## Danio rerio ncoa5, Nuclear receptor coactivator 5 isoform X1

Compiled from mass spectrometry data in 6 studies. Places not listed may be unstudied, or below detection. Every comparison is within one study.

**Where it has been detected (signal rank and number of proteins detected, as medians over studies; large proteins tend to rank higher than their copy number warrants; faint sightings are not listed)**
- PAC2 cells — rank 1000 of 6400 (1 study)
- embryo — rank 1500 of 7700 (1 study)
- endothelial cells — rank 1200 of 2000 (1 study)
- atrium — rank 2700 of 5300 (1 study)
- larval trunk — rank 3200 of 6800 (1 study)
- ventricle — rank 3000 of 5000 (1 study)
- liver — rank 3300 of 5200 (1 study)